## AT-rich interactive domain-containing protein 5B (ARID5B), Homo sapiens [Q14865]

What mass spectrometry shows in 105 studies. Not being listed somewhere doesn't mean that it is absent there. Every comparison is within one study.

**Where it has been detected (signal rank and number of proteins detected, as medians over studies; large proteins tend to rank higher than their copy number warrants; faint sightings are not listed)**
- TIG-3 cells; #1600 of 6700 (1 study)
- ARPE-19 cells; #1900 of 8300 (1 study)
- fibroblasts (Homo sapiens with Murine respirovirus); #2700 of 7300 (1 study)
- LS180 cells; #3600 of 11000 (1 study)
- intestinal epithelial cell monolayers; #2600 of 5500 (1 study)
- Caco-2 cells; #3400 of 7100 (2 studies, 3200 to 3600)
- fibroblasts; #3500 of 7500 (2 studies, 2700 to 4400)
- Caco-2 cells (Homo sapiens with Severe acute respiratory syndrome coronavirus 2); #3200 of 6100 (2 studies, 2700 to 3700)
- PANC-1 cells; #3800 of 8600 (1 study)
- HFFF-TERT fibroblasts (Homo sapiens with human cytomegalovirus); #3200 of 5800 (1 study)
- MDA-MB-468 cells; #4500 of 11000 (1 study)
- LNCaP AI cells; #3800 of 6700 (1 study)
- MD55A3 cells; #4100 of 7700 (1 study)
- MEL202 R625G-DEG cells; #4200 of 7900 (1 study)
- GP2d cells; #4000 of 6700 (1 study)
- iPSC-derived retinal pigment epithelium; #4200 of 7600 (1 study)
- prostate cancer cells; #4500 of 8400 (2 studies, 3900 to 5000)
- mesangial cells; #4000 of 6800 (1 study)
- D283 Med cells; #4900 of 9600 (1 study)
- HAP1 cells; #4500 of 8100 (4 studies, 3900 to 5800)
- Flp-In T-REx 293 cells; #4600 of 8300 (1 study)
- glioma stem cells; #4300 of 7000 (1 study)
- HEK293 cells; #5400 of 11000 (1 study)
- VCaP cells; #4400 of 7100 (1 study)
- Calu-3 cells (Homo sapiens with Severe acute respiratory syndrome coronavirus 2); #4500 of 7400 (1 study)
- proximal tubular epithelial cells; #4200 of 6400 (1 study)
- HFFF-TERT fibroblasts (Homo sapiens with Human betaherpesvirus 5); #4200 of 6200 (1 study)
- CD4+ T cells; #4700 of 7700 (2 studies, 4000 to 5500)
- Calu-3 cells; #4600 of 7400 (1 study)
- HFFF2 cells; #4500 of 6700 (1 study)
- mesenchymal stem cells; #4300 of 6300 (1 study)
- IMR-90 cells; #4800 of 7500 (1 study)
- BJ-5ta cells; #4400 of 6400 (1 study)
- foreskin fibroblasts; #4700 of 7200 (1 study)
- BT-20 cells; #5000 of 8100 (1 study)
- OV231 cells; #4800 of 7200 (1 study)
- JJN-3 cells; #5200 of 8400 (1 study)
- SH-SY5Y cells; #5200 of 8400 (1 study)
- Jurkat cells; #5000 of 7500 (5 studies, 2900 to 5400)
- kidney tubular epithelial cells; #5600 of 9200 (1 study)
- OVCAR-3 cells; #5400 of 8700 (2 studies, 4600 to 6200)
- renal proximal tubular epithelial cells; #5100 of 7500 (1 study)
- HCT116 cells; #6100 of 11000 (1 study)
- renal proximal tubular epithelial cells (Homo sapiens with BK polyomavirus); #5100 of 7500 (1 study)
- PC-3 cells; #5400 of 8300 (2 studies, 4800 to 5900)
- MM.1S cells; #5500 of 8300 (1 study)
- Huh7 cells; #6300 of 11000 (1 study)
- embryoid bodies; #5800 of 8900 (1 study)
- U2OS cells; #5800 of 9000 (2 studies, 5000 to 6600)
- 1321N1 cells; #6500 of 11000 (1 study)
- MDA-MB-231 cells; #6000 of 9400 (1 study)
- embryonic stem cells; #6000 of 8900 (1 study)
- SK-MEL-28 cells; #7100 of 11000 (1 study)
- colorectal tumor; #6900 of 10000 (1 study)

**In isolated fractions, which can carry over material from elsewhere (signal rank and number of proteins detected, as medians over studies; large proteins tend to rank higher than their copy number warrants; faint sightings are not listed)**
- foreskin fibroblasts, nucleus; #1100 of 4500 (1 study)
- fibroblasts, nucleus; #1700 of 6600 (1 study)

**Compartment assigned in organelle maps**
- nucleus; NCI-H1568 cells, NCI-H1975 cells, NCI-H2009 cells, U2OS cells, HEK293 cells

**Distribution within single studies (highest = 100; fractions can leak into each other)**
- central nervous system cancer cell lines 100, bone cancer cell lines 89, large intestine cancer cell lines 88, esophagus cancer cell lines 86, down to thyroid cancer cells 44
- HCC1569 cells 100, MCF7 cells 46, BT-549 cells 45, HCC70 cells 44, down to HCC1187 cells 24
- CAL-51 cells 100, HCC1143 cells 85, MCF7 cells 74, T47D cells 69, down to SUM149PT cells 42
- HCC2157 cells 100, MDA-MB-453 cells 76, SUM185PE cells 73, BT-549 cells 72, down to MDA-MB-231 cells 55
- foreskin fibroblasts 100, embryoid bodies 39, embryonic stem cells 32
- LC4-1 cells 100, TMD5 cells 98, COG-LL-319h cells 88, SUP-B15 cells 85, down to DND-41 cells 20

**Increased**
- vemurafenib (24 h) vs untreated [human A375 melanoma cells]: 2-fold (n=3)
- gefitinib (48 h) vs untreated, both with control siRNA [human A431 epidermoid carcinoma cells]: 1.4-fold (n=3)
- embryoid body differentiation vs undifferentiated stem cells [embryoid bodies differentiated from human H9 embryonic stem cells vs human H9 embryonic stem cells]: 1.6-fold (n=3)
- MLN4924 (2 µM, 24 h) vs DMSO [human HEK293T cells]: 1.7-fold (n=3)
- chronic heat stress 39 °C for 1 day vs 37 °C, wild type [human HEK293T cells]: 1.7-fold (n=3)
- chronic heat stress 39 °C for 4 days vs 37 °C, wild type [human HEK293T cells]: 2.7-fold (n=3)
- chronic heat stress 39 °C for 4 days vs 37 °C, Hsp90α knockout [human HEK293T cells]: 1.9-fold (n=3)
- MG132 (from 2 h after infection) vs no MG132, in vaccinia virus infection at 12 h [human HFFF-TERT fibroblasts]: 4.3-fold (n=3)
- narciclasine (24 h) vs DMSO [human HMC3 microglial cells]: 1.6-fold (n=3)
- elesclomol with CuCl2 vs vehicle (DMSO) [human HT-1080 fibrosarcoma cells]: 1.6-fold (n=3)
- replicative senescent vs proliferative [NP-40-soluble fraction of human IMR90 lung fibroblasts]: 5.4-fold (n=4)
- 8 uM Bortezomib (4 h) vs untreated, proliferative cells [human IMR90 lung fibroblasts]: 1.6-fold (n=4)
- 8 uM Bortezomib (4 h) vs untreated, senescent cells [human IMR90 lung fibroblasts]: 1.7-fold (n=4)
- erdafitinib-resistant vs parental [human JMSU1 bladder cancer cells]: 1.7-fold (n=3)
- 100 nM JWJ-378 (6 h) vs DMSO [human KM-12 colorectal cancer cells]: 2.5-fold (n=3)
- 10 nM R1881 vs ethanol vehicle [human LNCaP cells grown in charcoal-stripped serum medium]: 2-fold (n=3)
- A-83-01 vs no inhibitor, both with TGFb [human LX2 hepatic stellate cells]: 2.2-fold (n=3)
- 12 h after enzymatic dissociation vs undissociated monolayer [human induced pluripotent stem cell-derived retinal pigment epithelium monolayers]: 1.7-fold (n=3)
- 10 µM L41 (72 h) vs untreated [human U251 glioblastoma cells]: 2.4-fold (n=3)

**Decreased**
- 5 nM SIM1-Me (4 h) vs DMSO [human 22Rv1 prostate cancer cells]: 1.5-fold (n=5)
- osteogenic induction for 14 days vs growth medium (day 0), mock control cells [human ASC/TERT1 adipose-derived mesenchymal stem cells carrying an empty vector]: 2.4-fold (n=3)
- osteogenic induction for 14 days vs growth medium (day 0), control shRNA cells [human ASC/TERT1 adipose-derived mesenchymal stem cells carrying a control shRNA vector]: 1.9-fold (n=3)
- EBV infection (2 days) vs uninfected [primary B cells isolated from human peripheral blood and cultured]: 1.5-fold (n=3)
- EBV infection (4 days) vs uninfected [primary B cells isolated from human peripheral blood and cultured]: 1.8-fold (n=3)
- EBV infection (7 days) vs uninfected [primary B cells isolated from human peripheral blood and cultured]: 2.1-fold (n=3)
- EBV infection (14 days) vs uninfected [primary B cells isolated from human peripheral blood and cultured]: 2.5-fold (n=3)
- EBV infection (28 days) vs uninfected [primary B cells isolated from human peripheral blood and cultured]: 2.4-fold (n=3)
- differentiated cells vs stem cells [differentiated epithelial cells of human colon organoids grown in vitro vs stem cells of human colon organoids grown in vitro]: 1.5-fold (n=3)
- Sendai virus (6 h) vs uninfected [human fibroblast cells]: 1.3-fold (n=2)
- Sendai virus (8 h) vs uninfected [human fibroblast cells]: 1.5-fold (n=2)
- doxycycline-induced SPG7 E409Q vs uninduced (DMSO) [human HEK cells with inducible His-tagged SPG7]: 1.8-fold (n=5)
- HCMV infection (48 h) vs mock, in wild-type cells [human HFF-1 foreskin fibroblasts]: 2.3-fold (n=4)
- HCMV infection (72 h) vs mock, in wild-type cells [human HFF-1 foreskin fibroblasts]: 2.6-fold (n=4)
- vaccinia virus vs mock, both with AraC for 6 h [human HFFF-TERT fibroblasts]: 1.4-fold (n=3)
- Torin2 (24 h) vs DMSO [human HMC3 microglial cells]: 2-fold (n=3)
- Inflachromene (5 days) vs untreated [proliferative early-passage human IMR90 lung fibroblasts]: 1.9-fold (n=3)
- iPSC 201B7 vs parental dermal fibroblasts [human induced pluripotent stem cells 201B7 vs human dermal fibroblasts HDF1388 in culture]: quantified only in Fibroblasts (n=3)
- differentiation day 3 (72 h) vs proliferating myoblasts (day -1) [immortalized human KM155C25 skeletal muscle satellite cells]: 1.5-fold (n=3)
- compound T (48 h) vs DMSO [human LNCaP cells]: quantified only in LNCaP DMSO (n=3)
- STARD7 shRNA knockdown vs control shRNA [human MCF7 breast cancer cells]: 1.8-fold (n=3)
- PRLX-93936 (500 nM, 10 h) vs DMSO [human PANC-1 pancreatic cancer cells]: 1.7-fold (n=3)
- compound T (48 h) vs DMSO [human PC3 cells]: 2.6-fold (n=3)
- differentiated vs undifferentiated, wild type [human SH-SY5Y neuroblastoma cells]: quantified only in Undiff WT (n=3)
- differentiation for 10 days vs undifferentiated, wild type [human SH-SY5Y neuroblastoma cells]: 4-fold (n=3)
- hypoxia vs normoxia, both at pH 7.4 [human SW1222 colorectal cancer cells]: 1.8-fold (n=3)
- hypoxia vs normoxia, both at pH 6.4 [human SW1222 colorectal cancer cells]: 4.2-fold (n=3)
- acidic pH 6.4 vs pH 7.4, both in hypoxia [human SW1222 colorectal cancer cells]: 3-fold (n=3)
- aging vs control [human WI-38 fibroblast cells]: 2.2-fold

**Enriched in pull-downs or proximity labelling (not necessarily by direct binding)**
- TCL1A antibody pull-down vs IgG isotype control [immunoprecipitates from human chronic lymphocytic leukemia cells vs immunoprecipitates from human B-cell lysates]: quantified only in CLL TCL1A IP (n=3)
- PU.1-BirA vs NLS-BirA [BirA fusion streptavidin pull-downs from human CTV-1 cells]: 13-fold (n=3)
- PU.1 ΔQ-BirA vs NLS-BirA [BirA fusion streptavidin pull-downs from human CTV-1 cells]: 6.1-fold (n=3)
- RING1B pull-down vs IgG control, cycling cells [anti-RING1B pull-downs from human fibroblasts vs anti-IgG pull-downs from human fibroblasts]: quantified only in Cycling RING1B (n=3)
- RING1B pull-down vs IgG control, quiescent cells [anti-RING1B pull-downs from human fibroblasts vs anti-IgG pull-downs from human fibroblasts]: quantified only in Quiescent RING1B (n=3)
- BirA*-CAPAM pull-down vs BirA* alone [streptavidin BioID pull-downs from human HEK293 T-REx Flp-In cells]: quantified only in CAPAM bait (n=3)
- METTL3-BirA* (C-terminal) pull-down vs NLS-BirA* [streptavidin BioID pull-downs from human HEK293 T-REx Flp-In cells]: 3.3-fold (n=4)
- PSMA4-miniTurbo pull-down vs miniTurbo-only control pull-down, both untreated [streptavidin pull-downs of biotinylated proteins from human HEK293 (Flp-In T-REx) cells expressing PSMA4-miniTurbo vs streptavidin pull-downs of biotinylated proteins from human HEK293 (Flp-In T-REx) cells expressing miniTurbo alone]: 2.5-fold (n=4)
- HDAC1-BirA* pull-down vs BirA*-NLS [streptavidin pull-downs from human HEK293T cells transiently expressing BirA* fusion proteins]: 14-fold (n=3)
- BirA*-CoREST1 pull-down vs BirA*-NLS [streptavidin pull-downs from human HEK293T cells transiently expressing BirA* fusion proteins]: 7.6-fold (n=3)
- MAFG miniTurbo pull-down (DMSO) vs NLS-miniTurbo control [streptavidin pull-downs of biotinylated proteins from human HEK293T cells expressing miniTurbo fusions]: quantified only in MAFG DMSO (n=2)
- ZNF746 miniTurbo pull-down (DMSO) vs NLS-miniTurbo control [streptavidin pull-downs of biotinylated proteins from human HEK293T cells expressing miniTurbo fusions]: quantified only in ZNF746 DMSO (n=3)
- MYB ChIP vs IgG ChIP, both dTAG-treated [ChIP pull-downs of crosslinked chromatin from human Jurkat cells]: quantified only in dTAG MYB (n=4)
- BirA-YAP pull-down vs BirA empty [streptavidin BioID pull-downs from human LX-2 hepatic stellate cells]: quantified only in BirA-YAP (n=3)
- BirA-TAZ pull-down vs BirA empty [streptavidin BioID pull-downs from human LX-2 hepatic stellate cells]: quantified only in BirA-TAZ (n=3)
- IRF9-TurboID vs TurboID-GFP, both with IFN-α2 for 20 min [streptavidin pull-downs of biotinylated proteins from human MRC-5/hTERT lung fibroblasts expressing TurboID fusions]: 9.2-fold (n=3)
- IRF9-TurboID vs TurboID-GFP, both with IFN-α2 for 120 min [streptavidin pull-downs of biotinylated proteins from human MRC-5/hTERT lung fibroblasts expressing TurboID fusions]: quantified only in IRF9 120 min (n=3)
- EZH2 ProtA-TurboID vs IgG control, after DMSO [human NCI-H69 small cell lung cancer cells]: 2.8-fold (n=3)
- SUMO2/3 pull-down vs IgG control pull-down, vehicle-treated [RIME chromatin pull-downs from human VCaP cells]: quantified only in SUMO DMSO vehicle (n=3)
- AR pull-down vs normal rabbit serum control pull-down, both with DHT for 2 h [RIME chromatin pull-downs from human VCaP cells]: quantified only in AR DMSO DHT (n=3)

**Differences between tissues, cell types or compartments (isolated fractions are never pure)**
- foreskin fibroblasts vs HS980 embryonic stem cells [Homo sapiens]: 3.1-fold higher (n=3)
- nuclear vs cytoplasmic fraction, mock-infected [Homo sapiens foreskin fibroblasts]: 12-fold higher (n=3)

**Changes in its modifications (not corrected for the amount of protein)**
- K1026 acetylation (Q14865): MS-275 (3 µM, 6 h) vs untreated [human HAP1 cells]: 2-fold higher (n=3)
- K1026 acetylation (Q14865): MS-275 (3 µM, 24 h) vs untreated [human HAP1 cells]: 2.6-fold higher (n=3)
- K482 acetylation (Q14865): MS-275 (3 µM, 6 h) vs untreated [human HAP1 cells]: 1.5-fold higher (n=3)
- K482 acetylation (Q14865): MS-275 (3 µM, 24 h) vs untreated [human HAP1 cells]: 1.8-fold higher (n=3)
- S1002 phosphorylation (Q14865): 10% serum (10 min) vs untreated [human BT-474 cells]: 4-fold higher (n=4)
- S1002 phosphorylation (Q14865): 10% serum (10 min) vs untreated [human cardiac myocytes (HCM) in culture]: 5.6-fold higher (n=4)
- S1002 phosphorylation (Q14865): 10% serum (10 min) vs untreated [human DLD-1 cells]: 3.3-fold higher (n=4)
- S1002 phosphorylation (Q14865): 10% serum (10 min) vs untreated [human HaCaT cells]: 2.7-fold higher (n=4)
- S1002 phosphorylation (Q14865): 10% serum (10 min) vs untreated [human ML-1 cells]: 3.3-fold higher (n=4)
- S1015 phosphorylation (Q14865): 10% serum (10 min) vs untreated [human DLD-1 cells]: 3.6-fold higher (n=4)
- S1032 phosphorylation (Q14865): vvDD-IL2 vaccinia virus infection vs mock [human PANC-1 pancreatic carcinoma cells]: 1.6-fold lower (n=4)
- S1032 phosphorylation (Q14865): DYRK1B-SFB overexpression (doxycycline, 36 h) vs DYRK1B control line [human RPE1 epithelial cells]: 1.5-fold higher (n=2)
- S1032 phosphorylation (Q14865): 2 µM rosiglitazone vs solvent control [differentiated human SGBS adipocytes at day 12]: 9.6-fold lower (n=4)
- S1032 phosphorylation (Q14865): 10 µM L41 (72 h) vs untreated [human U251 glioblastoma cells]: 1.7-fold higher (n=4)
- S264 phosphorylation (Q14865): 10% serum (10 min) vs untreated [human HaCaT cells]: 2.7-fold higher (n=4)
- S264 phosphorylation (Q14865): glucagon vs vehicle [human hepatocellular carcinoma cells, phosphopeptide-enriched]: 4.5-fold higher (n=4)
- S264 phosphorylation (Q14865): vvDD-IL2 vaccinia virus infection vs mock [human PANC-1 pancreatic carcinoma cells]: 1.4-fold lower (n=4)
- S264 phosphorylation (Q14865): 10 µM L41 (72 h) vs untreated [human U251 glioblastoma cells]: 1.6-fold higher (n=4)
- S483 phosphorylation (Q14865): 10% serum (10 min) vs untreated [human HaCaT cells]: 5.3-fold higher (n=4)
- S566 phosphorylation (Q14865): 10% serum (10 min) vs untreated [human BT-474 cells]: 1.6-fold higher (n=4)
- S566 phosphorylation (Q14865): 10% serum (10 min) vs untreated [human cardiac myocytes (HCM) in culture]: 2.7-fold higher (n=4)
- S566 phosphorylation (Q14865): 10% serum (10 min) vs untreated [human DLD-1 cells]: 4.8-fold higher (n=4)
- S653 phosphorylation (Q14865): 10% serum (10 min) vs untreated [human BT-474 cells]: 14-fold lower (n=4)
- S653 phosphorylation (Q14865): 10% serum (10 min) vs untreated [human cardiac myocytes (HCM) in culture]: 8.5-fold lower (n=4)
- S688 phosphorylation (Q14865): 10% serum (10 min) vs untreated [human BT-474 cells]: 1.7-fold lower (n=4)
- S688 phosphorylation (Q14865): 10% serum (10 min) vs untreated [human ML-1 cells]: 2.3-fold higher (n=4)
- T539 phosphorylation (Q14865): 10 µM L41 (72 h) vs untreated [human U251 glioblastoma cells]: 1.8-fold higher (n=4)
- T645 phosphorylation (Q14865): 10% serum (10 min) vs untreated [human ML-1 cells]: 2.6-fold higher (n=4)
- Y708 phosphorylation (Q14865): 10% serum (10 min) vs untreated [human HaCaT cells]: 9.4-fold higher (n=4)